## Arabidopsis thaliana CLS Cardiolipin synthase (CMP-forming)

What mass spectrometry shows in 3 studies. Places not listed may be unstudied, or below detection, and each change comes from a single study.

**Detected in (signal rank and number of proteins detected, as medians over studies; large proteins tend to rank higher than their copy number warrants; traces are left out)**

- embryo [#830 of 1900 (1 study)]
- seed [#5400 of 7800 (1 study)]

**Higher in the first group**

- seeds of Arabidopsis thaliana accession Cvi-0 vs seeds of Arabidopsis thaliana accession Col-0 | Cvi-0 vs Col-0, imbibed seeds, polysomal fraction | 3.2× (n=3)